Streptococcus pneumoniae strain 180-2 proteome in galactose-RPMI versus serum [1-198 of 397]

A clinical pneumococcal strain was grown either in chemically defined RPMI medium with galactose or in serum, which mimics the bloodstream. Serum cultures started at higher density and were harvested after two hours, while RPMI cultures were taken at mid-exponential phase, so growth stage differs along with nutrients. Galactose is catabolised through the Leloir and tagatose-6-phosphate pathways.

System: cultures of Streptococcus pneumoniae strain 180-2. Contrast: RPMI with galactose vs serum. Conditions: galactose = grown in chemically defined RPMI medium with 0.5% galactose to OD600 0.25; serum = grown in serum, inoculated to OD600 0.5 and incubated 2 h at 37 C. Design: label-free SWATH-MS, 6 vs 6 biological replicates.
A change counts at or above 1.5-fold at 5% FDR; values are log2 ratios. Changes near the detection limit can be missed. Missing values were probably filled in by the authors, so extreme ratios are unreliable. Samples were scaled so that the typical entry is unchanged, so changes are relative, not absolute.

Of 912 proteins tested, 196 were higher and 201 lower in “galactose” than in “serum”.

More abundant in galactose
gene_or_accession	name	log2_fold_change	consistent_replicates
WP_000767245.1	helicase-exonuclease AddAB subunit AddA	+4.6	6/6
WP_000022813.1	phosphopyruvate hydratase	+3.2	6/6
WP_000840137.1	hypothetical protein	+3.2	6/6
WP_000748889.1	peptide ABC transporter substrate-binding protein	+3.2	6/6
WP_127821572.1	alcohol dehydrogenase AdhP	+3.1	6/6
WP_000763967.1	bifunctional acetaldehyde-CoA/alcohol dehydrogenase	+3.1	6/6
WP_001142332.1	30S ribosomal protein S12	+3.0	6/6
WP_000331493.1	50S ribosomal protein L17	+2.6	6/6
WP_001274000.1	30S ribosomal protein S20	+2.6	6/6
WP_001096743.1	phosphoglycerate kinase	+2.6	6/6
WP_000257841.1	acyl carrier protein	+2.6	6/6
WP_000359036.1	F0F1 ATP synthase subunit delta	+2.5	6/6
WP_000256028.1	thiol peroxidase	+2.5	6/6
WP_000770408.1	xanthine phosphoribosyltransferase	+2.5	6/6
WP_000029272.1	galactose-6-phosphate isomerase subunit LacA	+2.5	6/6
WP_000766087.1	50S ribosomal protein L15	+2.5	6/6
WP_000805600.1	5-(carboxyamino)imidazole ribonucleotide mutase	+2.4	6/6
WP_000268761.1	30S ribosomal protein S16	+2.4	6/6
WP_001156527.1	UDP-glucose 4-epimerase GalE	+2.4	6/6
WP_000199536.1	NADP-specific glutamate dehydrogenase	+2.3	6/6
WP_127821573.1	type I glutamate--ammonia ligase	+2.3	6/6
WP_000701992.1	dUTP diphosphatase	+2.3	6/6
lacB	Galactose-6-phosphate isomerase subunit LacB	+2.2	5/6
WP_000692438.1	homoserine kinase	+2.2	6/6
WP_001808720.1	DNA-directed RNA polymerase subunit delta	+2.1	6/6
psaA	Manganese ABC transporter substrate-binding lipoprotein PsaA	+2.1	6/6
WP_001040724.1	elongation factor Tu	+2.1	6/6
WP_000157157.1	lactoylglutathione lyase	+2.1	6/6
WP_001843998.1	carbonic anhydrase	+2.1	6/6
WP_000811874.1	phosphorylcholine transferase LicD	+2.1	6/6
WP_000953203.1	glycosyltransferase	+2.0	6/6
rplU	Large ribosomal subunit protein bL21	+2.0	6/6
WP_000046995.1	galactokinase	+2.0	6/6
WP_001006525.1	DNA starvation/stationary phase protection protein	+2.0	6/6
WP_000182558.1	phosphoribosylformylglycinamidine cyclo-ligase	+2.0	6/6
fhs	Formate--tetrahydrofolate ligase	+2.0	6/6
WP_001085675.1	50S ribosomal protein L1	+2.0	6/6
WP_000610745.1	adenylosuccinate lyase	+1.9	6/6
WP_000260666.1	type I glyceraldehyde-3-phosphate dehydrogenase	+1.9	6/6
WP_000220633.1	amidophosphoribosyltransferase	+1.9	6/6
WP_000146947.1	phosphocarrier protein HPr	+1.9	6/6
WP_000465397.1	preprotein translocase subunit SecY	+1.9	6/6
WP_000216436.1	Asp23/Gls24 family envelope stress response protein	+1.9	6/6
WP_000895048.1	DUF948 domain-containing protein	+1.8	6/6
WP_000167082.1	bifunctional phosphoribosylaminoimidazolecarboxamide formyltransferase/IMP cyclohydrolase	+1.8	6/6
WP_001843973.1	50S ribosomal protein L30	+1.8	6/6
WP_014678358.1	HPr kinase/phosphorylase	+1.8	6/6
WP_000542477.1	aspartate-semialdehyde dehydrogenase	+1.7	6/6
WP_000204733.1	L-lactate dehydrogenase	+1.7	6/6
WP_000759902.1	ABC transporter permease	+1.7	6/6
WP_001130040.1	hypothetical protein	+1.7	6/6
WP_000794748.1	bifunctional hydroxymethylpyrimidine kinase/phosphomethylpyrimidine kinase	+1.6	6/6
WP_000159555.1	ABC transporter ATP-binding protein	+1.6	6/6
WP_000260636.1	formate C-acetyltransferase	+1.6	6/6
WP_000661000.1	aminotransferase class I/II-fold pyridoxal phosphate-dependent enzyme	+1.6	6/6
WP_001038476.1	transporter substrate-binding domain-containing protein	+1.6	6/6
WP_000653403.1	redox-sensing transcriptional repressor Rex	+1.6	6/6
WP_000764379.1	carboxynorspermidine decarboxylase	+1.6	6/6
WP_000099028.1	5-(carboxyamino)imidazole ribonucleotide synthase	+1.6	6/6
WP_000032550.1	S-ribosylhomocysteine lyase	+1.6	6/6
WP_000259249.1	glutaredoxin-like protein NrdH	+1.6	5/6
WP_001042995.1	arginine repressor	+1.5	6/6
WP_000782676.1	adaptor protein MecA	+1.5	5/6
WP_000917304.1	co-chaperone GroES	+1.5	6/6
WP_000170216.1	insulinase family protein	+1.5	6/6
WP_000180494.1	type I pantothenate kinase	+1.5	6/6
WP_000255113.1	LD-carboxypeptidase	+1.5	6/6
WP_001288288.1	pyruvate formate lyase-activating protein	+1.5	6/6
WP_000046030.1	nucleotide exchange factor GrpE	+1.5	5/6
WP_001809310.1	pur operon repressor	+1.5	6/6
amiF	Oligopeptide transport ATP-binding protein AmiF	+1.5	6/6
WP_000177159.1	threonine synthase	+1.5	6/6
WP_001103449.1	amino acid ABC transporter permease	+1.4	6/6
WP_000218054.1	ketol-acid reductoisomerase	+1.4	6/6
WP_001284639.1	HU family DNA-binding protein	+1.4	6/6
WP_000361178.1	phosphoribosylformylglycinamidine synthase	+1.4	6/6
WP_000423422.1	GNAT family N-acetyltransferase	+1.4	5/6
WP_000619143.1	metal ABC transporter ATP-binding protein	+1.4	6/6
WP_000137358.1	dihydroxy-acid dehydratase	+1.3	6/6
WP_000088774.1	saccharopine dehydrogenase family protein	+1.3	6/6
WP_001102214.1	proteinase	+1.3	5/6
WP_000008788.1	heavy metal translocating P-type ATPase	+1.3	6/6
WP_000560726.1	CBS domain-containing protein	+1.3	6/6
WP_000673687.1	NAD(P)H-dependent oxidoreductase	+1.3	6/6
WP_000762070.1	DegV family protein	+1.3	6/6
WP_000818203.1	peptide-methionine (R)-S-oxide reductase	+1.3	6/6
WP_000158722.1	cysteine hydrolase	+1.3	6/6
WP_050134921.1	TRZ/ATZ family protein	+1.2	6/6
WP_000065636.1	ribonuclease J	+1.2	6/6
WP_000499429.1	noncanonical pyrimidine nucleotidase, YjjG family	+1.2	6/6
WP_000772209.1	phosphoribosylamine--glycine ligase	+1.2	6/6
WP_000699369.1	pyroglutamyl-peptidase I	+1.2	5/6
WP_000742234.1	peptide ABC transporter substrate-binding protein	+1.2	6/6
WP_000750037.1	LPXTG cell wall anchor domain-containing protein	+1.2	6/6
WP_000864061.1	3-deoxy-7-phosphoheptulonate synthase	+1.2	6/6
WP_000121710.1	phospho-sugar mutase	+1.2	6/6
WP_000177003.1	UDP-glucose--hexose-1-phosphate uridylyltransferase	+1.2	6/6
WP_000510591.1	Asp23/Gls24 family envelope stress response protein	+1.2	6/6
WP_000090781.1	30S ribosomal protein S13	+1.2	6/6

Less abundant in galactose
id	name	log2_fold_change	consistent_replicates
WP_127821570.1	PFL family protein	-3.7	6/6
WP_000697960.1	response regulator transcription factor	-3.2	6/6
WP_000852241.1	hypothetical protein	-3.2	6/6
WP_001135651.1	N-acetylmannosamine-6-phosphate 2-epimerase	-3.2	6/6
WP_014632427.1	LPXTG-anchored neuraminidase NanA	-3.2	6/6
WP_000156967.1	PTS system mannose/fructose/N-acetylgalactosamine-transporter subunit IIB	-3.2	6/6
WP_000377893.1	energy-coupling factor transporter transmembrane protein EcfT	-2.9	6/6
WP_000981526.1	YbaB/EbfC family nucleoid-associated protein	-2.9	6/6
WP_000109957.1	CsbD family protein	-2.8	6/6
WP_000094616.1	arginine deiminase	-2.7	6/6
WP_079115387.1	YSIRK-type signal peptide-containing protein	-2.7	6/6
WP_001232780.1	LPXTG-anchored pullulanase SpuA	-2.7	6/6
WP_000455303.1	glycoside hydrolase family 32 protein	-2.7	6/6
WP_000395918.1	type 1 glycerol-3-phosphate oxidase	-2.6	6/6
WP_000013420.1	carbamate kinase	-2.6	6/6
WP_127821343.1	fibronectin-binding SSURE repeat adhesin PavB	-2.6	6/6
WP_000679922.1	YSIRK-type signal peptide-containing protein	-2.5	6/6
WP_000697294.1	glycogen synthase GlgA	-2.5	6/6
WP_000120709.1	L-lactate oxidase	-2.5	6/6
WP_000672121.1	carbohydrate ABC transporter substrate-binding protein	-2.4	6/6
SP_0092	Carbohydrate ABC transporter substrate-binding protein	-2.4	6/6
WP_000076479.1	CoA-binding protein	-2.3	6/6
WP_001156820.1	alpha-glucosidase	-2.3	6/6
WP_000230399.1	O-methyltransferase	-2.3	6/6
WP_000191279.1	hypothetical protein	-2.3	6/6
WP_001091113.1	hypothetical protein	-2.3	6/6
WP_000350505.1	N-acetylmuramoyl-L-alanine amidase family protein	-2.2	6/6
WP_000429299.1	ribose-5-phosphate isomerase RpiA	-2.2	5/6
WP_001030357.1	phage major capsid protein	-2.2	6/6
WP_000639664.1	cysteine desulfurase	-2.1	6/6
WP_000857426.1	enoyl-[acyl-carrier-protein] reductase FabK	-2.1	6/6
WP_000669745.1	extracellular solute-binding protein	-2.0	6/6
WP_000686972.1	Sapep family Mn(2+)-dependent dipeptidase	-2.0	6/6
WP_000858267.1	siderophore ABC transporter substrate-binding protein	-2.0	6/6
WP_001037342.1	PTS lactose transporter subunit IIBC	-2.0	6/6
WP_000669493.1	phosphate-binding protein	-2.0	6/6
WP_000687073.1	glucose-1-phosphate adenylyltransferase subunit GlgD	-2.0	6/6
WP_000747778.1	D-alanyl-D-alanine carboxypeptidase family protein	-1.9	6/6
WP_000221749.1	bifunctional hydroxymethylpyrimidine kinase/phosphomethylpyrimidine kinase	-1.9	6/6
WP_000143265.1		-1.9	6/6
WP_000163932.1	aminoacyl-tRNA hydrolase	-1.9	5/6
WP_000920157.1	GAF domain-containing protein	-1.9	6/6
WP_000787276.1	glucose-1-phosphate adenylyltransferase	-1.9	6/6
WP_000521423.1	phosphoglucosamine mutase	-1.9	6/6
WP_001015773.1	metallophosphoesterase	-1.9	6/6
WP_000571283.1	ABC transporter ATP-binding protein	-1.9	6/6
WP_000865733.1	tRNA (adenosine(37)-N6)-threonylcarbamoyltransferase complex dimerization subunit type 1 TsaB	-1.9	6/6
WP_000752696.1	dihydrolipoamide acetyltransferase	-1.9	6/6
WP_000061641.1		-1.8	6/6
WP_000866723.1	response regulator transcription factor	-1.8	6/6
WP_000570244.1	DUF4649 family protein	-1.8	6/6
WP_000033102.1	phosphopentomutase	-1.8	6/6
WP_001809468.1	Holliday junction branch migration DNA helicase RuvB	-1.8	6/6
WP_000179682.1	type I DNA topoisomerase	-1.7	6/6
WP_000747287.1	4-alpha-glucanotransferase	-1.7	6/6
WP_000736390.1	transcriptional activator	-1.7	5/6
WP_000229085.1	DEAD/DEAH box helicase	-1.7	6/6
WP_000912474.1	PTS sugar transporter subunit IIB	-1.7	6/6
WP_000222980.1	ROK family protein	-1.7	6/6
WP_000795123.1	acetylxylan esterase	-1.7	6/6
WP_000808448.1	membrane protein	-1.7	6/6
WP_000201898.1	RNA polymerase sigma factor RpoD	-1.6	6/6
WP_000873993.1	lipoate--protein ligase	-1.6	6/6
WP_074186941.1	PTS trehalose transporter subunit IIBC	-1.6	6/6
WP_000196416.1	Fe-S cluster assembly protein SufD	-1.6	6/6
WP_000171676.1	GTP pyrophosphokinase family protein	-1.6	5/6
WP_000411764.1	acetolactate synthase large subunit	-1.6	5/6
WP_000996639.1	F0F1 ATP synthase subunit alpha	-1.6	6/6
malX	Maltooligosaccharide ABC transporter solute-binding lipoprotein	-1.5	6/6
WP_000162354.1	Cof-type HAD-IIB family hydrolase	-1.5	6/6
WP_001052655.1	lactoylglutathione lyase	-1.5	5/6
WP_000370238.1	1,4-alpha-glucan branching protein GlgB	-1.5	6/6
WP_000432765.1	alpha-mannosidase	-1.5	6/6
WP_127821575.1	nucleoid-associated protein	-1.5	6/6
WP_000290417.1	50S ribosomal protein L32	-1.5	6/6
WP_001172115.1	HK97 family phage prohead protease	-1.5	5/6
WP_001162947.1	dihydrolipoyl dehydrogenase	-1.5	6/6
WP_000362440.1	chorismate mutase	-1.4	6/6
WP_000129715.1	cystathionine beta-lyase	-1.4	6/6
WP_000013542.1	50S ribosomal protein L5	-1.4	6/6
WP_000916795.1	large conductance mechanosensitive channel protein MscL	-1.4	6/6
WP_001217828.1	glycerol dehydrogenase	-1.4	6/6
WP_099975369.1	PTS sugar transporter subunit IIA	-1.4	6/6
WP_000171215.1	alpha,alpha-phosphotrehalase	-1.4	6/6
WP_001036786.1	DNA/RNA non-specific endonuclease	-1.4	6/6
WP_001052243.1	acetyl-CoA carboxylase biotin carboxyl carrier protein	-1.4	6/6
WP_000085022.1	ribulose-phosphate 3-epimerase	-1.4	6/6
rsmH	Ribosomal RNA small subunit methyltransferase H	-1.4	5/6
WP_000023531.1	sugar-phosphatase	-1.4	6/6
WP_001285241.1	tRNA guanosine(34) transglycosylase Tgt	-1.4	5/6
WP_001002359.1	hypothetical protein	-1.4	6/6
WP_074186894.1	glutamate 5-kinase	-1.3	6/6
WP_001029580.1	thioredoxin	-1.3	6/6
WP_001140364.1	DUF4299 family protein	-1.3	6/6
WP_001844786.1	bifunctional methylenetetrahydrofolate dehydrogenase/methenyltetrahydrofolate cyclohydrolase	-1.3	6/6
WP_000286557.1	peptidoglycan bridge formation alanyltransferase MurM	-1.3	5/6
upp	Uracil phosphoribosyltransferase	-1.3	6/6
WP_073177482.1	tRNA dihydrouridine synthase DusB	-1.3	6/6
WP_000076776.1	glycerol kinase	-1.3	6/6

Galactose enzymes (LacA, LacB, UDP-glucose 4-epimerase GalE) and several ribosomal proteins are higher in galactose medium. The serum side shows sialic acid catabolism (NanA, N-acetylmannosamine-6-phosphate epimerase), the pullulanase SpuA, the adhesin PavB and the arginine deiminase pathway. Part of the difference likely reflects the different growth stage of the serum cultures rather than nutrients alone.